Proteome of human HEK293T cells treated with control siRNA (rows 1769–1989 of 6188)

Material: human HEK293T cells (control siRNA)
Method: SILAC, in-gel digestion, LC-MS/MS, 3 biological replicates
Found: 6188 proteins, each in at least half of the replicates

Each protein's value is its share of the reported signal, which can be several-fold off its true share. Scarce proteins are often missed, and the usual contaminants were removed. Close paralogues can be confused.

gene	accession	protein_name	share (ppm)	found_in
ACADSB	P45954	Short/branched chain specific acyl-CoA dehydrogenase, mitochondrial	77	3/3
NIPSNAP3A	Q9UFN0	Protein NipSnap homolog 3A	77	3/3
CD2AP	Q9Y5K6	CD2-associated protein	77	3/3
OPA1	O60313	Dynamin-like GTPase OPA1, mitochondrial	77	3/3
RPRD2	Q5VT52	Regulation of nuclear pre-mRNA domain-containing protein 2	77	3/3
NT5C2	P49902	Cytosolic purine 5'-nucleotidase	77	3/3
UBE2Z	Q9H832	Ubiquitin-conjugating enzyme E2 Z	77	3/3
PPIH	O43447	Peptidyl-prolyl cis-trans isomerase H	77	3/3
POFUT1	Q9H488	GDP-fucose protein O-fucosyltransferase 1	76	3/3
TRMT1L	Q7Z2T5	tRNA (guanine(27)-N(2))-dimethyltransferase	76	3/3
ATP6V1C1	P21283	V-type proton ATPase subunit C 1	76	3/3
ATP2B4	P23634	Plasma membrane calcium-transporting ATPase 4	76	3/3
NTPCR	Q9BSD7	Cancer-related nucleoside-triphosphatase	76	3/3
PLPBP	O94903	Pyridoxal phosphate homeostasis protein	76	3/3
ILK	Q13418	Scaffold protein ILK	76	3/3
TP53	P04637	Cellular tumor antigen p53	76	3/3
DAP3	P51398	Small ribosomal subunit protein mS29	76	3/3
EIF2D	P41214	Eukaryotic translation initiation factor 2D	76	3/3
WDR77	Q9BQA1	Methylosome protein WDR77	76	3/3
PTER	Q96BW5	N-acetyltaurine hydrolase	76	3/3
PPWD1	Q96BP3	Peptidylprolyl isomerase domain and WD repeat-containing protein 1	76	3/3
MGME1	Q9BQP7	Mitochondrial genome maintenance exonuclease 1	76	3/3
ATP6V0A1	Q93050	V-type proton ATPase 116 kDa subunit a 1	76	3/3
DDX50	Q9BQ39	ATP-dependent RNA helicase DDX50	76	3/3
KIF2A	O00139	Kinesin-like protein KIF2A	76	3/3
PTMS	P20962	Parathymosin	76	3/3
CLPTM1	O96005	Putative lipid scramblase CLPTM1	76	3/3
BID	P55957	BH3-interacting domain death agonist	75	3/3
GMPPA	Q96IJ6	Mannose-1-phosphate guanylyltransferase regulatory subunit alpha	75	3/3
ACSL1	P33121	Long-chain-fatty-acid--CoA ligase 1	75	3/3
COPS7B	Q9H9Q2	COP9 signalosome complex subunit 7b	75	3/3
LZTFL1	Q9NQ48	Leucine zipper transcription factor-like protein 1	75	3/3
SEC61B	P60468	Protein transport protein Sec61 subunit beta	75	2/3
RPRD1A	Q96P16	Regulation of nuclear pre-mRNA domain-containing protein 1A	75	3/3
RRM1	P23921	Ribonucleoside-diphosphate reductase large subunit	75	3/3
ATP5F1D	P30049	ATP synthase F(1) complex subunit delta, mitochondrial	75	2/3
RTN1	Q16799	Reticulon-1	75	3/3
DHX37	Q8IY37	Probable ATP-dependent RNA helicase DHX37	75	3/3
DIAPH3	Q9NSV4	Protein diaphanous homolog 3	75	3/3
TLN2	Q9Y4G6	Talin-2	75	3/3
LUC7L2	Q9Y383	Putative RNA-binding protein Luc7-like 2	75	3/3
ARMC6	Q6NXE6	Armadillo repeat-containing protein 6	75	3/3
ERC1	Q8IUD2	ELKS/Rab6-interacting/CAST family member 1	75	3/3
XRN1	Q8IZH2	5'-3' exoribonuclease 1	75	3/3
MRPS2	Q9Y399	Small ribosomal subunit protein uS2m	75	3/3
CRMP1	Q14194	Dihydropyrimidinase-related protein 1	75	3/3
ADPRS	Q9NX46	ADP-ribosylhydrolase ARH3	74	3/3
RELCH	Q9P260	RAB11-binding protein RELCH	74	3/3
DDX18	Q9NVP1	ATP-dependent RNA helicase DDX18	74	3/3
RNF214	Q8ND24	RING finger protein 214	74	3/3
TST	Q16762	Thiosulfate sulfurtransferase	74	3/3
TKFC	Q3LXA3	Triokinase/FMN cyclase	74	3/3
PGRMC2	O15173	Membrane-associated progesterone receptor component 2	74	3/3
NELFA	Q9H3P2	Negative elongation factor A	74	3/3
TP53BP1	Q12888	TP53-binding protein 1	74	3/3
TACO1	Q9BSH4	Translational activator of cytochrome c oxidase 1	73	3/3
RALY	Q9UKM9	RNA-binding protein Raly	73	3/3
RNASEH2B	Q5TBB1	Ribonuclease H2 subunit B	73	3/3
MRTO4	Q9UKD2	mRNA turnover protein 4 homolog	73	3/3
CYB5B	O43169	Cytochrome b5 type B	73	3/3
PMPCB	O75439	Mitochondrial-processing peptidase subunit beta	73	3/3
CLPX	O76031	ATP-dependent clpX-like chaperone, mitochondrial	73	3/3
PPP1R2/PPP1R2B	P41236	Protein phosphatase inhibitor 2	73	3/3
THOC5	Q13769	THO complex subunit 5	73	3/3
EIF2B4	Q9UI10	Translation initiation factor eIF2B subunit delta	73	3/3
SARS2	Q9NP81	Serine--tRNA ligase, mitochondrial	73	3/3
SEC13	P55735	Protein SEC13 homolog	73	3/3
ACTL6A	O96019	Actin-like protein 6A	73	3/3
EXOSC3	Q9NQT5	Exosome complex component RRP40	72	3/3
MYG1	Q9HB07	MYG1 exonuclease	72	3/3
CAT	P04040	Catalase	72	3/3
FHOD1	Q9Y613	FH1/FH2 domain-containing protein 1	72	3/3
MAPK14	Q16539	Mitogen-activated protein kinase 14	72	3/3
PHPT1	Q9NRX4	14 kDa phosphohistidine phosphatase	72	3/3
PAPOLA	P51003	Poly(A) polymerase alpha	72	3/3
POLE	Q07864	DNA polymerase epsilon catalytic subunit A	72	3/3
ARHGAP5	Q13017	Rho GTPase-activating protein 5	71	3/3
CTPS2	Q9NRF8	CTP synthase 2	71	3/3
NLN	Q9BYT8	Neurolysin, mitochondrial	71	3/3
GALNT2	Q10471	Polypeptide N-acetylgalactosaminyltransferase 2	71	3/3
PPP2R5D	Q14738	Serine/threonine-protein phosphatase 2A 56 kDa regulatory subunit delta isoform	71	3/3
HLA-A	P04439	HLA class I histocompatibility antigen, A alpha chain	71	3/3
CWF19L1	Q69YN2	CWF19-like protein 1	71	3/3
MYO1C	O00159	Unconventional myosin-Ic	71	3/3
RALA	P11233	Ras-related protein Ral-A	71	3/3
LYAR	Q9NX58	Cell growth-regulating nucleolar protein	71	3/3
PGAM5	Q96HS1	Serine/threonine-protein phosphatase PGAM5, mitochondrial	71	3/3
SYNGR2	O43760	Synaptogyrin-2	71	3/3
MSH3	P20585	DNA mismatch repair protein Msh3	71	3/3
CBR3	O75828	Carbonyl reductase [NADPH] 3	71	3/3
VPS4A	Q9UN37	Vacuolar protein sorting-associated protein 4A	71	3/3
RPRD1B	Q9NQG5	Regulation of nuclear pre-mRNA domain-containing protein 1B	71	3/3
HDAC2	Q92769	Histone deacetylase 2	71	3/3
PLS1	Q14651	Plastin-1	70	3/3
MYL12B/MYL9	O14950	Myosin regulatory light chain 12B	70	3/3
MRPL37	Q9BZE1	Large ribosomal subunit protein mL37	70	3/3
BASP1	P80723	Brain acid soluble protein 1	70	3/3
TP53RK	Q96S44	EKC/KEOPS complex subunit TP53RK	70	3/3
UQCRFS1/UQCRFS1P1	P47985	Cytochrome b-c1 complex subunit Rieske, mitochondrial	70	3/3
ZC3H14	Q6PJT7	Zinc finger CCCH domain-containing protein 14	70	3/3
ANXA4	P09525	Annexin A4	70	3/3
VAMP7	P51809	Vesicle-associated membrane protein 7	70	3/3
QDPR	P09417	Dihydropteridine reductase	70	3/3
FOXH1	F5H8D7		70	3/3
CDKN2A	P42771	Cyclin-dependent kinase inhibitor 2A	69	3/3
ZC3H18	Q86VM9	Zinc finger CCCH domain-containing protein 18	69	3/3
MYO10	Q9HD67	Unconventional myosin-X	69	3/3
RSU1	Q15404	Ras suppressor protein 1	69	3/3
COX5A	P20674	Cytochrome c oxidase subunit 5A, mitochondrial	69	3/3
TRA2A	Q13595	Transformer-2 protein homolog alpha	69	3/3
P4HA1	P13674	Prolyl 4-hydroxylase subunit alpha-1	69	3/3
DECR1	Q16698	2,4-dienoyl-CoA reductase [(3E)-enoyl-CoA-producing], mitochondrial	69	3/3
NUTF2	P61970	Nuclear transport factor 2	69	3/3
RPP30	P78346	Ribonuclease P protein subunit p30	69	3/3
SCCPDH	Q8NBX0	Saccharopine dehydrogenase-like oxidoreductase	69	3/3
ABCB7	O75027	Iron-sulfur clusters transporter ABCB7, mitochondrial	69	3/3
ARIH1	Q9Y4X5	E3 ubiquitin-protein ligase ARIH1	69	3/3
COPS7A	Q9UBW8	COP9 signalosome complex subunit 7a	69	3/3
TBC1D15	Q8TC07	TBC1 domain family member 15	69	3/3
GTF3C5	Q9Y5Q8	General transcription factor 3C polypeptide 5	69	3/3
PPP4R3A	Q6IN85	Serine/threonine-protein phosphatase 4 regulatory subunit 3A	69	3/3
PUS1	Q9Y606	Pseudouridylate synthase 1 homolog	69	3/3
STRN	O43815	Striatin	69	3/3
LSM5	Q9Y4Y9	U6 snRNA-associated Sm-like protein LSm5	69	3/3
SUMO1	P63165	Small ubiquitin-related modifier 1	68	2/3
PTPN13	Q12923	Tyrosine-protein phosphatase non-receptor type 13	68	3/3
OCRL	Q01968	Inositol polyphosphate 5-phosphatase OCRL	68	3/3
ABI1	Q8IZP0	Abl interactor 1	68	3/3
SUMF2	Q8NBJ7	Inactive C-alpha-formylglycine-generating enzyme 2	68	3/3
CUTA	O60888	Protein CutA	68	3/3
SHROOM1	Q2M3G4	Protein Shroom1	68	3/3
EIF2B3	Q9NR50	Translation initiation factor eIF2B subunit gamma	68	3/3
POLR3B	Q9NW08	DNA-directed RNA polymerase III subunit RPC2	68	3/3
AKAP8L	Q9ULX6	A-kinase anchor protein 8-like	68	3/3
TRMT61A	Q96FX7	tRNA (adenine(58)-N(1))-methyltransferase catalytic subunit TRMT61A	68	3/3
UROD	P06132	Uroporphyrinogen decarboxylase	68	3/3
SF3B4	Q15427	Splicing factor 3B subunit 4	68	3/3
NUP35	Q8NFH5	Nucleoporin NUP35	68	3/3
UPF2	Q9HAU5	Regulator of nonsense transcripts 2	68	3/3
RBM22	Q9NW64	Pre-mRNA-splicing factor RBM22	68	3/3
CHMP2A	O43633	Charged multivesicular body protein 2a	68	3/3
TMED4	Q7Z7H5	Transmembrane emp24 domain-containing protein 4	68	3/3
QKI	Q96PU8	KH domain-containing RNA-binding protein QKI	68	3/3
DCTN4	Q9UJW0	Dynactin subunit 4	68	3/3
DYNC1LI2	O43237	Cytoplasmic dynein 1 light intermediate chain 2	68	3/3
EIF2B5	Q13144	Translation initiation factor eIF2B subunit epsilon	68	3/3
PSIP1	O75475	PC4 and SFRS1-interacting protein	68	3/3
A0A1W2PNV4	A0A1W2PNV4	Actin-related protein 2/3 complex subunit 1A	67	3/3
CCDC12	Q8WUD4	Coiled-coil domain-containing protein 12	67	3/3
MTCH2	Q9Y6C9	Mitochondrial carrier homolog 2	67	3/3
RAD23A	P54725	UV excision repair protein RAD23 homolog A	67	3/3
AGFG1	P52594	Arf-GAP domain and FG repeat-containing protein 1	67	3/3
OGFR	Q9NZT2	Opioid growth factor receptor	67	3/3
PCNT	O95613	Pericentrin	67	3/3
TMSB10	P63313	Thymosin beta-10	67	3/3
PRKAG1	P54619	5'-AMP-activated protein kinase subunit gamma-1	67	3/3
PCM1	Q15154	Pericentriolar material 1 protein	67	3/3
DRAP1	Q14919	Dr1-associated corepressor	67	3/3
NAGK	Q9UJ70	N-acetyl-D-glucosamine kinase	67	3/3
PRKAR1A	P10644	cAMP-dependent protein kinase type I-alpha regulatory subunit	67	3/3
PDCD6	O75340	Programmed cell death protein 6	67	3/3
PRRC1	Q96M27	Protein PRRC1	67	3/3
ARL6IP5	O75915	PRA1 family protein 3	67	3/3
ACAD9	Q9H845	Complex I assembly factor ACAD9, mitochondrial	67	3/3
UPF3B	Q9BZI7	Regulator of nonsense transcripts 3B	67	3/3
BAG2	O95816	BAG family molecular chaperone regulator 2	67	3/3
PDXP	Q96GD0	Chronophin	67	3/3
OGT	O15294	UDP-N-acetylglucosamine--peptide N-acetylglucosaminyltransferase 110 kDa subunit	67	3/3
MYO1B	O43795	Unconventional myosin-Ib	67	3/3
ENO2	P09104	Gamma-enolase	67	3/3
QRICH1	Q2TAL8	Transcriptional regulator QRICH1	67	3/3
SHMT1	P34896	Serine hydroxymethyltransferase, cytosolic	67	3/3
ACOT1/ACOT2	Q86TX2	Acyl-coenzyme A thioesterase 1	67	3/3
OGFOD1	Q8N543	Prolyl 3-hydroxylase OGFOD1	67	3/3
STXBP2	Q15833	Syntaxin-binding protein 2	66	3/3
MED1	Q15648	Mediator of RNA polymerase II transcription subunit 1	66	3/3
CHTOP	Q9Y3Y2	Chromatin target of PRMT1 protein	66	3/3
CRYZ	Q08257	Quinone oxidoreductase	66	3/3
SHTN1	A0MZ66	Shootin-1	66	3/3
SCYL2	Q6P3W7	SCY1-like protein 2	66	3/3
LZIC	Q8WZA0	Protein LZIC	66	3/3
CCDC43	Q96MW1	Coiled-coil domain-containing protein 43	66	3/3
LANCL1	O43813	Glutathione S-transferase LANCL1	66	3/3
CD2BP2	O95400	CD2 antigen cytoplasmic tail-binding protein 2	66	3/3
CDKN2AIP	Q9NXV6	CDKN2A-interacting protein	66	3/3
SETD1A	O15047	Histone-lysine N-methyltransferase SETD1A	66	3/3
ADD3	Q9UEY8	Gamma-adducin	66	3/3
LAS1L	Q9Y4W2	Ribosomal biogenesis protein LAS1L	66	3/3
SCAMP1	O15126	Secretory carrier-associated membrane protein 1	66	3/3
WDR12	Q9GZL7	Ribosome biogenesis protein WDR12	66	3/3
AASS	Q9UDR5	Alpha-aminoadipic semialdehyde synthase, mitochondrial	66	3/3
KDM1A	O60341	Lysine-specific histone demethylase 1A	66	3/3
FTO	Q9C0B1	Alpha-ketoglutarate-dependent dioxygenase FTO	66	3/3
DNPEP	Q9ULA0	Aspartyl aminopeptidase	66	3/3
FYCO1	Q9BQS8	FYVE and coiled-coil domain-containing protein 1	65	3/3
ANAPC7	Q9UJX3	Anaphase-promoting complex subunit 7	65	3/3
NUP43	Q8NFH3	Nucleoporin Nup43	65	3/3
UBQLN2	Q9UHD9	Ubiquilin-2	65	3/3
PRPSAP1	Q14558	Phosphoribosyl pyrophosphate synthase-associated protein 1	65	3/3
TRMT112	Q9UI30	Multifunctional methyltransferase subunit TRM112-like protein	65	3/3
FTSJ3	Q8IY81	pre-rRNA 2'-O-ribose RNA methyltransferase FTSJ3	65	3/3
CPT1A	P50416	Carnitine O-palmitoyltransferase 1, liver isoform	65	3/3
ABRACL	Q9P1F3	Costars family protein ABRACL	65	3/3
THOC6	Q86W42	THO complex subunit 6	65	3/3
GNAI3	P08754	Guanine nucleotide-binding protein G(i) subunit alpha-3	65	3/3
NOB1	Q9ULX3	RNA-binding protein NOB1	65	3/3
EIF2B2	P49770	Translation initiation factor eIF2B subunit beta	65	3/3
DCAF7	P61962	DDB1- and CUL4-associated factor 7	65	3/3
URB2	Q14146	Unhealthy ribosome biogenesis protein 2 homolog	64	3/3
PTGFRN	Q9P2B2	Prostaglandin F2 receptor negative regulator	64	3/3
GLG1	Q92896	Golgi apparatus protein 1	64	3/3
PLOD3	O60568	Multifunctional procollagen lysine hydroxylase and glycosyltransferase LH3	64	3/3
MRPL15	Q9P015	Large ribosomal subunit protein uL15m	64	3/3
POLA2	Q14181	DNA polymerase alpha subunit B	64	3/3
HNRNPH2	P55795	Heterogeneous nuclear ribonucleoprotein H2	64	3/3
SLC25A22	Q9H936	Mitochondrial glutamate carrier 1	64	3/3
SDF4	Q9BRK5	45 kDa calcium-binding protein	64	3/3
H3C15/H3-4/H3C1	Q71DI3	Histone H3.2	64	3/3
PANK4	Q9NVE7	4'-phosphopantetheine phosphatase	64	3/3
INTS3	Q68E01	Integrator complex subunit 3	64	3/3
SIGMAR1	Q99720	Sigma non-opioid intracellular receptor 1	64	3/3